## Danio rerio Cathepsin H (ctsh)

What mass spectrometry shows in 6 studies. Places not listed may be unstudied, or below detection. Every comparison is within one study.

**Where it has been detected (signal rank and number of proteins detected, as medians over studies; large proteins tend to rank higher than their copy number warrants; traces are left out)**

- gastrointestinal tract; no. 160 of 1700 (1 study)
- larval trunk; no. 2000 of 5700 (1 study)
- liver; no. 3100 of 5200 (1 study)
- atrium; no. 3200 of 5300 (1 study)
- ventricle; no. 3100 of 5000 (1 study)
- larva; no. 3800 of 6000 (1 study)

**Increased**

- day 28 (late stationary phase) vs day 4 (early exponential phase), in zebrafish PAC2 embryonic cell line cultured cells: 2.2-fold (n=3)